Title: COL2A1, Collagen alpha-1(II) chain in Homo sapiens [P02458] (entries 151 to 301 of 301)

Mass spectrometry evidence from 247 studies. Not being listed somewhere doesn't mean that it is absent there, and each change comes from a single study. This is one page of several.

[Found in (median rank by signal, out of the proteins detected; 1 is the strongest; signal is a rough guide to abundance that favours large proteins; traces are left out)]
- iPSC-derived neuronal cells: rank 5000 of 7600 (1 study)
- valve interstitial cells: rank 5100 of 7600 (1 study)
- 1BR3-hTERT cells: rank 5200 of 7400 (1 study)
- MIA PaCa-2 cells: rank 5600 of 8600 (1 study)
- lentoid bodies: rank 5900 of 8700 (1 study)
- 1321N1 cells: rank 6800 of 11000 (1 study)
- HCT116 cells: rank 6900 of 11000 (1 study)
- MDA-MB-468 cells: rank 7100 of 11000 (1 study)
- LS180 cells: rank 7400 of 11000 (1 study)

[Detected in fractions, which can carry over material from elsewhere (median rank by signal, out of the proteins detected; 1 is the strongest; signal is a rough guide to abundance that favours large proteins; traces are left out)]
- iPSC-derived cardiomyocytes, culture medium: rank 7 of 1500 (1 study)
- articular cartilage explants, culture medium: rank 7 of 460 (1 study)
- osteochondral explant culture medium, culture medium: rank 9 of 450 (1 study)
- kidney organoids, extracellular matrix: rank 42 of 3500 (1 study)
- palmar fascia, decellularized extracellular matrix: rank 45 of 430 (1 study)
- liver, RIPA-insoluble fraction: rank 140 of 1600 (1 study)
- frontal cortex, extracellular matrix: rank 110 of 900 (1 study)
- brain microvascular endothelial cells, extracellular vesicles: rank 180 of 2200 (2 studies, 140 to 220)
- medulloblastoma cell lines, extracellular vesicles: rank 52 of 180 (1 study)
- stem cells from human exfoliated deciduous teeth, culture medium: rank 200 of 2100 (1 study)
- bone marrow mesenchymal stromal cells, culture medium: rank 190 of 1900 (1 study)
- 3D bone model, culture medium: rank 240 of 2300 (1 study)
- subventricular zone, extracellular matrix: rank 140 of 700 (1 study)
- 1411H cells, culture medium: rank 240 of 990 (1 study)
- HEK293T cells, extracellular vesicles: rank 630 of 4200 (1 study)
- IMR-90 cells, soluble fraction: rank 950 of 7100 (1 study)
- myotubes, culture medium: rank 570 of 2500 (1 study)
- dental pulp stem cells, culture medium: rank 560 of 2300 (1 study)
- WI-26 fibroblasts, culture medium: rank 520 of 2000 (1 study)
- HEK293F cells, microsomes: rank 700 of 3500 (1 study)
- C91/PL cells, virions (Homo sapiens with Human T-lymphotropic virus 1): rank 540 of 2100 (1 study)
- MCF-7 cells, extracellular vesicles: rank 580 of 2100 (1 study)
- pancreatic ductal adenocarcinoma cells, secretome: rank 760 of 3100 (1 study)
- HEK293F cells, cytoplasm: rank 1200 of 5700 (1 study)
- hippocampus, RIPA buffer extract: rank 1100 of 4200 (1 study)
- fibroblasts, organelles: rank 1600 of 6700 (1 study)
- fibroblasts, organelles (Homo sapiens with Murine respirovirus): rank 2000 of 6700 (1 study)
- glioblastoma cells, mitochondria-associated membranes: rank 2200 of 7500 (1 study)

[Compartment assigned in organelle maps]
- plasma membrane: SGBS preadipocytes

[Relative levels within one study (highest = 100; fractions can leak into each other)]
- biliary tract cancer cell lines 100, thyroid cancer cells 44, central nervous system cancer cell lines 42, bone cancer cell lines 34, down to stomach cancer cell lines 10
- MDA-MB-157 cells 100, CAL-51 cells 98, BT-20 cells 57, HCC1143 cells 53, down to HCC1419 cells 28
- embryoid bodies 100, foreskin fibroblasts 35, induced pluripotent stem cells 18
- embryoid bodies 100, foreskin fibroblasts 31, embryonic stem cells 20
- foreskin fibroblasts 100, embryoid bodies 46, embryonic stem cells 33
- COG-LL-317 cells 100, COG-LL-402h cells 35, BE-13 cells 27, Kasumi-10 cells 25, down to Jurkat cells 4
- stromal vascular fraction 100
- SNU-182 cells 100, HuH-6 cells 78, Huh7 cells 32, SNU-387 cells 6, down to Hep3B cells 1
- SNU-182 cells 100, Huh-6 cells 78, Huh7 cells 33, SNU-387 cells 6, down to PH5CM-LTb1 cells 1
- fractions of MDA-MB-231 cells: large extracellular vesicles 100, blebbisomes 33, small extracellular vesicles 30, motile vesicles 19

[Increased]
- human ASC/TERT1 adipose-derived mesenchymal stem cells carrying an empty vector | osteogenic induction for 14 days vs growth medium (day 0), mock control cells | 2.6× (n=3)
- human ASC/TERT1 adipose-derived mesenchymal stem cells carrying a control shRNA vector | osteogenic induction for 14 days vs growth medium (day 0), control shRNA cells | 2× (n=3)
- primary human intrahepatic cholangiocytes grown in culture | 3 µM Compound X (18 h) vs DMSO vehicle | 2.3× (n=3)
- primary human coronary artery endothelial cells cultured for 7 days | 1% O2 vs 20% O2 for 7 days | quantified only in 1% O2 (n=5)
- normal human dermal fibroblasts cultured in vitro | conversion into adipocyte-like cells vs non-converted fibroblasts | 3.2× (n=6)
- embryoid bodies differentiated from human hi12 iPSCs vs human hi12 induced pluripotent stem cells | embryoid bodies vs iPSCs | 3.7× (n=3)
- embryoid bodies differentiated from human H9 embryonic stem cells vs human H9 embryonic stem cells | embryoid body differentiation vs undifferentiated stem cells | 4.9× (n=3)
- embryoid bodies differentiated from human HS980 embryonic stem cells vs human HS980 embryonic stem cells | embryoid body differentiation vs undifferentiated stem cells | 1.4× (n=3)
- human gingival fibroblasts cultured in vitro | HSV-1 infection 36 h vs 0 h | 1.6× (n=3)
- human Hap1 cells | chloroquine vs untreated | 2.5× (n=2)
- human HEK293T cells | chronic heat stress 39 °C for 4 days vs 37 °C, wild type | 3.4× (n=3)
- human HEK293T cells | chronic heat stress 39 °C for 1 day vs 37 °C, Hsp90α knockout | 2.4× (n=3)
- human HEK293T cells | chronic heat stress 39 °C for 4 days vs 37 °C, Hsp90α knockout | 2.7× (n=3)
- induced hepatocytes differentiated from human iPSCs in culture vs human induced pluripotent stem cells | induced hepatocytes vs iPSCs, both control | quantified only in iHep control (n=5)
- human iPSC-derived cardiomyocytes | day 60 vs day 5 of maturation, wild type | 27× (n=3)
- human iPSC-derived cardiomyocytes | day 60 vs day 5 of maturation, cTnC D65A mutant | 46× (n=3)
- human induced pluripotent stem cells differentiated into keratinocytes in culture | day 17 of differentiation vs day 0 | 10× (n=5)
- human KOLF2.1J iPSCs differentiated into neurons in culture | day 3 of neuronal differentiation vs undifferentiated iPSCs | 1.9× (n=5)
- human Ff-I01 iPSCs differentiated into hepatocyte-like cells in 2D culture | day 9 of differentiation vs day 0 iPSCs | 3.2× (n=3)
- human Ff-I01 iPSCs differentiated into hepatocyte-like cells in 2D culture | day 11 of differentiation vs day 0 iPSCs | 5.7× (n=3)
- human Ff-I01 iPSCs differentiated into hepatocyte-like cells in 2D culture | day 13 of differentiation vs day 0 iPSCs | 6.7× (n=3)
- human Ff-I01 iPSCs differentiated into hepatocyte-like cells in 2D culture | day 17 of differentiation vs day 0 iPSCs | 3.6× (n=2)
- human Ff-I01 iPSCs differentiated into hepatocyte-like cells in 2D culture | day 21 of differentiation vs day 0 iPSCs | 2.1× (n=3)
- iPSC-derived kidney organoids at day 20 of differentiation | hypoxia (1% O2, 48 h) vs normoxia at day 20 | 1.6× (n=4)
- left ventricular myocardial tissue of human adults | aortic valve stenosis vs mitral valve regurgitation | 2.2× (n=17)
- RIPA-insoluble protein fraction of human liver tissue | severe alcohol-related hepatitis vs healthy liver | 2.8× (n=11)
- primary human myotubes differentiated in culture from skeletal muscle myoblasts in serum-free medium | day 10 vs day 1 of differentiation, without IGF1 | 2.1× (n=4)
- primary human myotubes differentiated in culture from skeletal muscle myoblasts in serum-free medium | day 10 vs day 1 of differentiation, with IGF1 | 4.3× (n=4)
- conditioned medium of immortalized Duchenne muscular dystrophy human myotubes | TGFb1 (20 ng/ml, 5 h) vs untreated, both with control siRNA | 3.1× (n=3)
- conditioned medium of immortalized Duchenne muscular dystrophy human myotubes | TGFb1 (20 ng/ml, 5 h) vs untreated, both with SETDB1 knockdown | 1.6× (n=3)
- 3D neural stem cell spheroids derived from human SBAD2 iPSCs by neural induction vs human SBAD2 induced pluripotent stem cells | day 21 neural stem cells vs day 0 iPSCs | quantified only in D21 control (n=5)
- human OCI-Ly18 diffuse large B cell lymphoma cells | EZH2 inhibitor vs DMSO | quantified only in EZH2 inhibitor (n=4)
- human OCI-Ly18 diffuse large B cell lymphoma cells | DOT1L inhibitor plus EZH2 inhibitor vs DMSO | quantified only in Combination (n=4)
- human high-grade serous ovarian cancer cells | BCL2 inhibitor (72 h) vs DMSO | 3.4× (n=3)
- human SEM B-cell acute lymphoblastic leukemia cells carrying an auxin-inducible degron on CTCF | CTCF degradation by IAA (48 h) vs untreated | 1.4× (n=3)
- human SH-SY5Y neuroblastoma cells | FT671 vs DMSO, undifferentiated | quantified only in Undiff FT671 (n=3)
- human pluripotent stem cells differentiating into cerebral organoids | 4 days vs 0 min of differentiation | 4× (n=4)
- human pluripotent stem cells differentiating into cerebral organoids | 8 days vs 0 min of differentiation | 14× (n=4)
- human SU-DHL-6 diffuse large B cell lymphoma cells | EZH2 inhibitor vs DMSO | 3.2× (n=4)
- human SU-DHL-6 diffuse large B cell lymphoma cells | DOT1L inhibitor plus EZH2 inhibitor vs DMSO | 3.1× (n=4)
- human SW1222 colorectal cancer cells | hypoxia vs normoxia, both at pH 7.4 | 2.8× (n=3)
- uterine fibroid tissue from women undergoing surgery vs uterine myometrium tissue from women undergoing surgery for uterine fibroids | fibroid vs myometrium | 3× (n=39)
- decalcified lumbar vertebral cancellous bone from human cadavers | osteoblastic vs osteolytic prostate cancer bone metastasis | 2.9× (n=14)

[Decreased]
- migrasomes purified from human 786-O renal carcinoma cells | ITM2B knockdown vs control | 2.2× (n=3)
- human A549 cells | influenza A virus infection (18 h) vs mock | 2.3× (n=3)
- adrenal gland tissue from children | adrenocortical tumour vs normal adrenal tissue | 3.4× (n=32)
- high-abundance-protein-depleted serum from adult humans | COVID-19 patients vs healthy controls | 1.5× (n=7)
- human CHLA-25 Ewing sarcoma cells with doxycycline-inducible EWSR1-ERG shRNA | doxycycline-induced EWSR1-ERG knockdown vs untreated | 1.9× (n=3)
- human neural stem cells differentiated in culture for 14 days vs human neural stem cells in culture | 14 days of differentiation (PBS) vs undifferentiated | 3.6× (n=3)
- adipocytes differentiated in culture from stromal vascular fraction cells of human subcutaneous adipose tissue | rosiglitazone vs solvent control | 3.5× (n=7)
- human HEK293 wild-type cells | hypoxia (1% O2, 1 week) vs normoxia (21% O2) | quantified only in Normoxia (n=3)
- human HepG2 hepatoma cells | acetaminophen plus interleukin-6 vs interleukin-6 alone | 2.1× (n=3)
- human HepG2 hepatoma cells | diclofenac plus interleukin-6 vs interleukin-6 alone | 4.7× (n=3)
- human HepG2 hepatoma cells | acetaminophen vs DMSO vehicle | 2.1× (n=3)
- human HepG2 hepatoma cells | diclofenac vs DMSO vehicle | 5.1× (n=3)
- human HepG2 cells | PRMT6 knockout vs none, both in JMJD5 knockout cells | 2.3× (n=3)
- human HFFF-TERT fibroblasts | C6L-deleted vs wild-type vaccinia virus infection (12 h) | 1.5× (n=3)
- human HFFF-TERT telomerase-immortalised foreskin fibroblasts | MVA infection (8 h) vs mock-infected | 4.4× (n=2)
- human HFFF-TERT telomerase-immortalised foreskin fibroblasts | MVA infection (12 h) vs mock-infected | 4.3× (n=2)
- human HFFF-TERT telomerase-immortalised foreskin fibroblasts | MVA infection (18 h) vs mock-infected | 3.3× (n=2)
- human HFFF-TERT telomerase-immortalised foreskin fibroblasts | MVA infection with cytosine arabinoside (18 h) vs mock-infected | 3.2× (n=2)
- human HFFF-TERT telomerase-immortalised foreskin fibroblasts | heat-inactivated MVA (18 h) vs mock-infected | 4.7× (n=2)
- human Huh7 hepatoma cells | MERS-CoV infection (24 h) vs mock | 2.7× (n=3)
- human Huh7.5 hepatoma cells transduced with lentivirus | Zika virus infection vs mock, in empty-vector control cells | 15× (n=4)
- human Huh7.5 hepatoma cells transduced with lentivirus | dengue virus 2 infection vs mock, in empty-vector control cells | 34× (n=5)
- NP-40-insoluble fraction of human IMR90 lung fibroblasts | replicative senescent vs proliferative | 1.8× (n=4)
- NP-40-insoluble fraction of human IMR90 lung fibroblasts | replicative senescent vs proliferative, both ATP-supplemented | 1.9× (n=4)
- NP-40-soluble fraction of human IMR90 lung fibroblasts | replicative senescent vs proliferative | 1.8× (n=4)
- NP-40-soluble fraction of human IMR90 lung fibroblasts | replicative senescent vs proliferative, both ATP-supplemented | 1.6× (n=4)
- total lysate of human IMR90 lung fibroblasts | replicative senescent vs proliferative | 1.7× (n=4)
- proliferative early-passage human IMR90 lung fibroblasts | serum starvation (0.01% FBS, 1 day) vs complete medium | 6.1× (n=3)
- proliferative early-passage human IMR90 lung fibroblasts | hydrogen peroxide (2 h, lysed 24 h later) vs untreated | 1.9× (n=3)
- human IMR90 lung fibroblasts | replicative senescence vs proliferative cells | 2× (n=4)
- human IMR90 lung fibroblasts | replicative senescence vs proliferative, both treated with 8 uM Bortezomib for 4 h | 1.5× (n=4)
- human induced pluripotent stem cells 201B7 vs human dermal fibroblasts HDF1388 in culture | iPSC 201B7 vs parental dermal fibroblasts | quantified only in Fibroblasts (n=3)
- human induced pluripotent stem cells differentiated into keratinocytes in culture | passage 0 vs day 17 of differentiation | 26× (n=5)
- immortalized human KM155C25 skeletal muscle satellite cells | differentiation day 1 (24 h) vs proliferating myoblasts (day -1) | 2× (n=3)
- immortalized human KM155C25 skeletal muscle satellite cells | differentiation day 4 (96 h) vs proliferating myoblasts (day -1) | 1.4× (n=3)
- monocyte-derived myeloid cells from healthy human blood donors vs monocytes from healthy human blood donors | M1 macrophages vs monocytes | quantified only in Monocytes (n=3)
- serum-free culture medium of human MDA-MB-231 breast cancer cells | palbociclib (7 days) vs DMSO | 1.9× (n=3)
- human MO3.13 oligodendroglial cell line | PMA vs untreated | 5.1× (n=3)
- primary human myotubes differentiated in culture from skeletal muscle myoblasts in serum-free medium | IGF1 supplementation vs none, day 1 of differentiation | 1.9× (n=4)
- human PANC-1 pancreatic cancer cells | RMC-7977 (168 h) vs DMSO | 1.5× (n=3)
- pancreatic cells differentiated in vitro from human embryonic stem cell line HUES8 | day 59 duct-like organoids vs day 13 pancreatic progenitors | 2× (n=3)
- in vitro differentiated human SGBS adipocytes | 10 µM TBBPA vs DMSO (8 days) | quantified only in DMSO 8 days (n=4)
- human SH-SY5Y neuroblastoma cells | differentiation for 10 days vs undifferentiated, wild type | 2× (n=3)
- full-thickness skin biopsies from leg wounds of healthy older adults | 2 days after wounding vs 1 day after wounding | 2× (n=14)
- full-thickness skin biopsies from leg wounds of healthy older adults | 7 days after wounding vs 1 day after wounding | 2.6× (n=14)
- intact dorsal forebrain-enriched telencephalic organoids grown from human H9 embryonic stem cells | day 60 vs day 40 | 2.4× (n=3)
- human UM-Chor1 chordoma cells expressing Cas9 | TBXT-inhibiting DARPin D4 vs control DARPin E3_5, both with non-targeting sgRNA | 1.6× (n=3)
- human UM-Chor1 chordoma cells expressing Cas9 | TBXT-inhibiting DARPin D4 vs control DARPin E3_5, both with IGFBP3 knockout | 4.8× (n=3)
- tissue-engineered human veins | reconditioning with whole blood vs decellularized | 2.2× (n=15)

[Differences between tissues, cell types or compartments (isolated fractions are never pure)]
- Homo sapiens culture medium | CAF secretome vs colorectal cancer cell secretome | 4.6× higher (n=9)
- Homo sapiens | foreskin fibroblasts vs H9 embryonic stem cells | 1.5× higher (n=3)
- Homo sapiens | foreskin fibroblasts vs HS980 embryonic stem cells | 3× higher (n=3)
- Homo sapiens HEK293F cells | nuclear fraction vs cytoplasmic fraction | 2× lower (n=4)
- Homo sapiens | hepatic stellate cells vs hepatocytes | quantified only in Stellate cells (n=3)
- laser-microdissected formalin-fixed paraffin-embedded lung sections from people with idiopathic pulmonary fibrosis | blood vessels vs alveoli | 7.3× higher (n=3)
- serum-free conditioned medium of human MRC5 lung fibroblasts | extracellular vesicle fraction vs soluble factor fraction | 5.9× higher (n=5)
- Homo sapiens | subacromial bursa vs supraspinatus tendon | 2.7× lower (n=7)
- Homo sapiens | whole adipose tissue vs stromal vascular fraction | quantified only in Stromal vascular fraction (n=7)

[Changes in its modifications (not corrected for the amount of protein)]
- S1039 phosphorylation (P02458): human cardiac organoids derived from pluripotent stem cells in culture | mavacamten vs DMSO control | 2.6× lower (n=4)
- S1039 phosphorylation (P02458): human cardiac organoids derived from pluripotent stem cells in culture | nifedipine vs DMSO control | 2.2× lower (n=4)